PF3D7_1463900 (EF-hand calcium-binding domain-containing protein, putative) in Plasmodium falciparum [Q8IKJ8]

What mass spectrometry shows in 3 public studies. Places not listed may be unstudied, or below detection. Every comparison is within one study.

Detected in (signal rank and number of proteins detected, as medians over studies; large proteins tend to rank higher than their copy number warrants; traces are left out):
• gametocytes; rank 860 of 4300 (1 study)
• cultured cells (Plasmodium falciparum with Homo sapiens); rank 740 of 2500 (1 study)
• cultured cells; rank 1600 of 3800 (2 studies, 1600 to 1700)

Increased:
• DPL deletion vs wild type, day 9 — Plasmodium falciparum IGP2 gametocytes in cultured human red blood cells — 1.6-fold (n=4)